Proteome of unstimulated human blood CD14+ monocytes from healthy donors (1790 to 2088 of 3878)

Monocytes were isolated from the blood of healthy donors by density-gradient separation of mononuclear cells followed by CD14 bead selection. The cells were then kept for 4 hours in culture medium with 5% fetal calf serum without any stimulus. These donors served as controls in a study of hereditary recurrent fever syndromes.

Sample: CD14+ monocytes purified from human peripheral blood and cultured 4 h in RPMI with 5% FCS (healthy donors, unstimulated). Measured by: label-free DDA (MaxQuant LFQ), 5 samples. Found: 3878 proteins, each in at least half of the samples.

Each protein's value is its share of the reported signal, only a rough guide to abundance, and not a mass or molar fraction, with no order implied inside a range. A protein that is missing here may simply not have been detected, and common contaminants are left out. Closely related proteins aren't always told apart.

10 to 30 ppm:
  ABR – Active breakpoint cluster region-related protein
  ACBD5 – Acyl-CoA-binding domain-containing protein 5
  ACOT9 – Acyl-coenzyme A thioesterase 9, mitochondrial
  ADH5 – Alcohol dehydrogenase class-3
  ADPRS – ADP-ribosylhydrolase ARH3
  AFG3L2 – Mitochondrial inner membrane m-AAA protease component AFG3L2
  AGA – N(4)-(beta-N-acetylglucosaminyl)-L-asparaginase
  AHSA1 – Activator of 90 kDa heat shock protein ATPase homolog 1
  AKAP8 – A-kinase anchor protein 8
  ALDH6A1 – Methylmalonate-semialdehyde/malonate-semialdehyde dehydrogenase [acylating], mitochondrial
  ANKRD44 – Serine/threonine-protein phosphatase 6 regulatory ankyrin repeat subunit B
  APAF1 – Apoptotic protease-activating factor 1
  APIP – Methylthioribulose-1-phosphate dehydratase
  ARFGAP1 – ADP-ribosylation factor GTPase-activating protein 1
  ARL8A – ADP-ribosylation factor-like protein 8A
  ARPC5L – Actin-related protein 2/3 complex subunit 5-like protein
  ATP1B3 – Sodium/potassium-transporting ATPase subunit beta-3
  ATP6V0A1 – V-type proton ATPase 116 kDa subunit a 1
  ATP6V0D1 – V-type proton ATPase subunit d 1
  BACH1 – Transcription regulator protein BACH1
  BAG6 – Large proline-rich protein BAG6
  BICD2 – Protein bicaudal D homolog 2
  BLOC1S3 – Biogenesis of lysosome-related organelles complex 1 subunit 3
  BMP2K – BMP-2-inducible protein kinase
  BORCS6 – BLOC-1-related complex subunit 6
  CA2 – Carbonic anhydrase 2
  CAMK2G – Calcium/calmodulin-dependent protein kinase type II subunit gamma
  CASP8 – Caspase-8
  CCDC12 – Coiled-coil domain-containing protein 12
  CD2BP2 – CD2 antigen cytoplasmic tail-binding protein 2
  CD33 – Myeloid cell surface antigen CD33
  CD99 – CD99 antigen
  CDC40 – Pre-mRNA-processing factor 17
  CDK11A/CDK11B – Cyclin-dependent kinase 11A
  CDK12 – Cyclin-dependent kinase 12
  CDKN1A – Cyclin-dependent kinase inhibitor 1
  CEP170 – Centrosomal protein of 170 kDa
  CEP290 – Centrosomal protein of 290 kDa
  CEP295 – Centrosomal protein of 295 kDa
  CERT1 – Ceramide transfer protein
  CGGBP1 – CGG triplet repeat-binding protein 1
  CHORDC1 – Cysteine and histidine-rich domain-containing protein 1
  CHRAC1 – Chromatin accessibility complex protein 1
  CLIC4 – Chloride intracellular channel protein 4
  COMMD1 – COMM domain-containing protein 1
  COMMD6 – COMM domain-containing protein 6
  COX7A2 – Cytochrome c oxidase subunit 7A2, mitochondrial
  COX7A2L – Cytochrome c oxidase subunit 7A2-like, mitochondrial
  CPNE3 – Copine-3
  CPT2 – Carnitine O-palmitoyltransferase 2, mitochondrial
  CR1 – Complement receptor type 1
  CRAT – Carnitine O-acetyltransferase
  CREG1 – Protein CREG1
  CRYBG1 – Beta/gamma crystallin domain-containing protein 1
  CSNK2A2 – Casein kinase II subunit alpha'
  CST3 – Cystatin-C
  CTNNA1 – Catenin alpha-1
  CTSH – Pro-cathepsin H
  DCTN4 – Dynactin subunit 4
  DDAH2 – Putative hydrolase DDAH2
  DDX18 – ATP-dependent RNA helicase DDX18
  DDX23 – Probable ATP-dependent RNA helicase DDX23
  DFFA – DNA fragmentation factor subunit alpha
  DGKZ – Diacylglycerol kinase zeta
  DGLUCY – D-glutamate cyclase, mitochondrial
  DHRS7 – Dehydrogenase/reductase SDR family member 7
  DLAT – Dihydrolipoyllysine-residue acetyltransferase component of pyruvate dehydrogenase complex, mitochondrial
  DNPEP – Aspartyl aminopeptidase
  DNTTIP2 – Deoxynucleotidyltransferase terminal-interacting protein 2
  EEFSEC – Selenocysteine-specific elongation factor
  EIF1B – Eukaryotic translation initiation factor 1b
  ELOB – Elongin-B
  EML4 – Echinoderm microtubule-associated protein-like 4
  Etf1 – Eukaryotic peptide chain release factor subunit 1
  EVL – Ena/VASP-like protein
  EXOSC10 – Exosome complex component 10
  EXOSC3 – Exosome complex component RRP40
  FAF2 – FAS-associated factor 2
  FAM114A2 – Protein FAM114A2
  FAM50A – Protein FAM50A
  FCGRT – IgG receptor FcRn large subunit p51
  FGG – Fibrinogen gamma chain
  FHOD1 – FH1/FH2 domain-containing protein 1
  FKBP8 – Peptidyl-prolyl cis-trans isomerase FKBP8
  FLI1 – Friend leukemia integration 1 transcription factor
  FLYWCH2 – FLYWCH family member 2
  FMR1 – Fragile X messenger ribonucleoprotein 1
  FXR1 – RNA-binding protein FXR1
  GABPA – GA-binding protein alpha chain
  GCDH – Glutaryl-CoA dehydrogenase, mitochondrial
  GGCT – Gamma-glutamylcyclotransferase
  GIGYF2 – GRB10-interacting GYF protein 2
  GM2A – Ganglioside GM2 activator
  GMPPA – Mannose-1-phosphate guanylyltransferase regulatory subunit alpha
  GMPPB – Mannose-1-phosphate guanylyltransferase catalytic subunit beta
  GNB3 – Guanine nucleotide-binding protein G(I)/G(S)/G(T) subunit beta-3
  GNB4 – Guanine nucleotide-binding protein subunit beta-4
  GOLGB1 – Golgin subfamily B member 1
  GOT1 – Aspartate aminotransferase, cytoplasmic
  GPAT3 – Glycerol-3-phosphate acyltransferase 3
  GSPT1 – Eukaryotic peptide chain release factor GTP-binding subunit ERF3A
  GTF2B – Transcription initiation factor IIB
  GUSB – Beta-glucuronidase
  H2BC5 – Histone H2B type 1-D
  HBA1 – Hemoglobin subunit alpha
  HBB – Hemoglobin subunit beta
  HDGFL2 – Hepatoma-derived growth factor-related protein 2
  HIDE1 – Protein HIDE1
  HPCAL1/HPCA – Hippocalcin-like protein 1
  IARS1 – Isoleucine--tRNA ligase, cytoplasmic
  IDH3B – Isocitrate dehydrogenase [NAD] subunit beta, mitochondrial
  IGF2BP2 – Insulin-like growth factor 2 mRNA-binding protein 2
  IGF2R – Cation-independent mannose-6-phosphate receptor
  IMPA1 – Inositol monophosphatase 1
  IMPA2 – Inositol monophosphatase 2
  IRF5 – Interferon regulatory factor 5
  IRGQ – Immunity-related GTPase family Q protein
  ITGA5 – Integrin alpha-5
  ITGAX – Integrin alpha-X
  KLRF1 – Killer cell lectin-like receptor subfamily F member 1
  LAMP1 – Lysosome-associated membrane glycoprotein 1
  LAMTOR3 – Ragulator complex protein LAMTOR3
  LIG3 – DNA ligase 3
  LILRB1 – Leukocyte immunoglobulin-like receptor subfamily B member 1
  LPCAT2 – Lysophosphatidylcholine acyltransferase 2
  LSM14A – Protein LSM14 homolog A
  LSM2 – U6 snRNA-associated Sm-like protein LSm2
  LTB4R – Leukotriene B4 receptor 1
  LYPLA1 – Acyl-protein thioesterase 1
  LZIC – Protein LZIC
  M0QYT0 – RRM domain-containing protein
  MAP1S – Microtubule-associated protein 1S
  MAP2K2 – Dual specificity mitogen-activated protein kinase kinase 2
  MAP2K3 – Dual specificity mitogen-activated protein kinase kinase 3
  MDC1 – Mediator of DNA damage checkpoint protein 1
  MECP2 – Methyl-CpG-binding protein 2
  MFF – Mitochondrial fission factor
  MOGS – Mannosyl-oligosaccharide glucosidase
  MORC3 – MORC family CW-type zinc finger protein 3
  MPI – Mannose-6-phosphate isomerase
  MRPL40 – Large ribosomal subunit protein mL40
  MT-ATP8 – ATP synthase F(0) complex subunit 8
  MX2 – Interferon-induced GTP-binding protein Mx2
  NAA15 – N-alpha-acetyltransferase 15, NatA auxiliary subunit
  NCBP2 – Nuclear cap-binding protein subunit 2
  NCEH1 – Neutral cholesterol ester hydrolase 1
  NCOR1 – Nuclear receptor corepressor 1
  NDE1 – Nuclear distribution protein nudE homolog 1
  NDRG3 – Protein NDRG3
  NDUFAF2 – NADH dehydrogenase [ubiquinone] 1 alpha subcomplex assembly factor 2
  NDUFB6 – NADH dehydrogenase [ubiquinone] 1 beta subcomplex subunit 6
  NDUFS7 – NADH dehydrogenase [ubiquinone] iron-sulfur protein 7, mitochondrial
  NDUFS8 – NADH dehydrogenase [ubiquinone] iron-sulfur protein 8, mitochondrial
  NDUFV1 – NADH dehydrogenase [ubiquinone] flavoprotein 1, mitochondrial
  NELFA – Negative elongation factor A
  NFKBIE – NF-kappa-B inhibitor epsilon
  NIT1 – Deaminated glutathione amidase
  NOLC1 – Nucleolar and coiled-body phosphoprotein 1
  NOP2 – 28S rRNA (cytosine(4447)-C(5))-methyltransferase
  NPC2 – NPC intracellular cholesterol transporter 2
  NR3C1 – Glucocorticoid receptor
  NT5C2 – Cytosolic purine 5'-nucleotidase
  NUBP1 – Cytosolic Fe-S cluster assembly factor NUBP1
  NUP107 – Nuclear pore complex protein Nup107
  NUP210 – Nuclear pore membrane glycoprotein 210
  NUP54 – Nucleoporin p54
  OSBP – Oxysterol-binding protein 1
  OSBPL9 – Oxysterol-binding protein-related protein 9
  OXSR1 – Serine/threonine-protein kinase OSR1
  PACS1 – Phosphofurin acidic cluster sorting protein 1
  PADI2 – Protein-arginine deiminase type-2
  PAFAH1B1 – Platelet-activating factor acetylhydrolase IB subunit beta
  PAFAH1B2 – Platelet-activating factor acetylhydrolase IB subunit alpha2
  PANK4 – 4'-phosphopantetheine phosphatase
  PARP10 – Protein mono-ADP-ribosyltransferase PARP10
  PARP14 – Protein mono-ADP-ribosyltransferase PARP14
  PARP4 – Protein mono-ADP-ribosyltransferase PARP4
  PARVG – Gamma-parvin
  PBDC1 – Protein PBDC1
  PEF1 – Peflin
  PEX19 – Peroxisomal biogenesis factor 19
  PGRMC2 – Membrane-associated progesterone receptor component 2
  PIK3AP1 – Phosphoinositide 3-kinase adapter protein 1
  PIN4 – Peptidyl-prolyl cis-trans isomerase NIMA-interacting 4
  PIP4P2 – Type 2 phosphatidylinositol 4,5-bisphosphate 4-phosphatase
  PLAA – Phospholipase A-2-activating protein
  PLOD3 – Multifunctional procollagen lysine hydroxylase and glycosyltransferase LH3
  PMPCA – Mitochondrial-processing peptidase subunit alpha
  POLR2I – DNA-directed RNA polymerase II subunit RPB9
  PPIL1 – Peptidyl-prolyl cis-trans isomerase-like 1
  PPM1A – Protein phosphatase 1A
  PPP1CC – Serine/threonine-protein phosphatase PP1-gamma catalytic subunit
  PPP1R12C – Protein phosphatase 1 regulatory subunit 12C
  PPP1R14B – Protein phosphatase 1 regulatory subunit 14B
  PPP3R1 – Calcineurin subunit B type 1
  PPP4R2 – Serine/threonine-protein phosphatase 4 regulatory subunit 2
  PQBP1 – Polyglutamine-binding protein 1
  PRKAA1 – 5'-AMP-activated protein kinase catalytic subunit alpha-1
  PRKCA – Protein kinase C alpha type
  PRMT5 – Protein arginine N-methyltransferase 5
  PRPSAP2 – Phosphoribosyl pyrophosphate synthase-associated protein 2
  PRRC2A – Protein PRRC2A
  PSTPIP2 – Proline-serine-threonine phosphatase-interacting protein 2
  PTRHD1 – Putative peptidyl-tRNA hydrolase PTRHD1
  RAB3D – Ras-related protein Rab-3D
  RAB3GAP1 – Rab3 GTPase-activating protein catalytic subunit
  RAB6A – Ras-related protein Rab-6A
  RAP1GDS1 – Rap1 GTPase-GDP dissociation stimulator 1
  RASGRP2 – RAS guanyl-releasing protein 2
  RBM33 – RNA-binding protein 33
  RBX1 – E3 ubiquitin-protein ligase RBX1
  RCN1 – Reticulocalbin-1
  REPS1 – RalBP1-associated Eps domain-containing protein 1
  RETN – Resistin
  RNMT – mRNA cap guanine-N(7) methyltransferase
  RP2 – Protein XRP2
  RPA3 – Replication protein A 14 kDa subunit
  RPL32 – Large ribosomal subunit protein eL32
  RPL36A/RPL36AL – Large ribosomal subunit protein eL42
  RPN2 – Dolichyl-diphosphooligosaccharide--protein glycosyltransferase subunit 2
  RPRD2 – Regulation of nuclear pre-mRNA domain-containing protein 2
  RPS24 – Small ribosomal subunit protein eS24
  RPS27L – Ribosomal protein eS27-like
  RTF1 – RNA polymerase-associated protein RTF1 homolog
  SAP18 – Histone deacetylase complex subunit SAP18
  SCAF11 – Protein SCAF11
  SCAF4 – SR-related and CTD-associated factor 4
  SCRN1 – Secernin-1
  SIN3A – Paired amphipathic helix protein Sin3a
  SMC2 – Structural maintenance of chromosomes protein 2
  SMNDC1 – Survival of motor neuron-related-splicing factor 30
  SMU1 – WD40 repeat-containing protein SMU1
  SORD – Sorbitol dehydrogenase
  SP1 – Transcription factor Sp1
  SPG21 – Maspardin
  SPI1 – Transcription factor PU.1
  SREK1 – Splicing regulatory glutamine/lysine-rich protein 1
  SRP19 – Signal recognition particle 19 kDa protein
  SRP54 – Signal recognition particle subunit SRP54
  SSR3 – Translocon-associated protein subunit gamma
  STAM2 – Signal transducing adapter molecule 2
  STAT5B – Signal transducer and activator of transcription 5B
  STK26 – Serine/threonine-protein kinase 26
  STK38 – Serine/threonine-protein kinase 38
  STX4 – Syntaxin-4
  STX5 – Syntaxin-5
  STX6 – Syntaxin-6
  STX8 – Syntaxin-8
  SUMO1 – Small ubiquitin-related modifier 1
  TAB2 – TGF-beta-activated kinase 1 and MAP3K7-binding protein 2
  TARS1 – Threonine--tRNA ligase 1, cytoplasmic
  TBXAS1 – Thromboxane-A synthase
  TFG – Protein TFG
  THOC1 – THO complex subunit 1
  THOP1 – Thimet oligopeptidase
  THYN1 – Thymocyte nuclear protein 1
  TIAL1 – Nucleolysin TIAR
  TMA16 – Translation machinery-associated protein 16
  TMED8 – Protein TMED8
  TMEM205 – Transmembrane protein 205
  TMX3 – Protein disulfide-isomerase TMX3
  TNFRSF1B – Tumor necrosis factor receptor superfamily member 1B
  TNIP1 – TNFAIP3-interacting protein 1
  TNS3 – Tensin-3
  TOMM34 – Mitochondrial import receptor subunit TOM34
  TPM1 – Tropomyosin alpha-1 chain
  TPPP3 – Tubulin polymerization-promoting protein family member 3
  TRAP1 – Heat shock protein 75 kDa, mitochondrial
  TSC22D4 – TSC22 domain family protein 4
  TSG101 – Tumor susceptibility gene 101 protein
  TSTD1 – Thiosulfate:glutathione sulfurtransferase
  TTC1 – Tetratricopeptide repeat protein 1
  TUBB6 – Tubulin beta-6 chain
  TXLNA – Alpha-taxilin
  TXNRD2 – Thioredoxin reductase 2, mitochondrial
  UBA5 – Ubiquitin-like modifier-activating enzyme 5
  UBXN6 – UBX domain-containing protein 6
  UNC45A – Protein unc-45 homolog A
  USP3 – Ubiquitin carboxyl-terminal hydrolase 3
  USP8 – Ubiquitin carboxyl-terminal hydrolase 8
  VAC14 – Protein VAC14 homolog
  VAMP7 – Vesicle-associated membrane protein 7
  VAPB – Vesicle-associated membrane protein-associated protein B/C
  VPS28 – Vacuolar protein sorting-associated protein 28 homolog
  VPS35L – VPS35 endosomal protein-sorting factor-like
  WASHC5 – WASH complex subunit 5
  WBP2 – WW domain-binding protein 2
  WDFY1 – WD repeat and FYVE domain-containing protein 1
  WDR44 – WD repeat-containing protein 44
  XPO7 – Exportin-7
  YBX3 – Y-box-binding protein 3
  ZEB2 – Zinc finger E-box-binding homeobox 2
  ZFP36 – mRNA decay activator protein ZFP36
  ZNF22 – Zinc finger protein 22
  ZNF326 – DBIRD complex subunit ZNF326
  ZNF638 – Zinc finger protein 638
  ZNF830 – Zinc finger protein 830
  ZPR1 – Zinc finger protein ZPR1
  ZRANB2 – Zinc finger Ran-binding domain-containing protein 2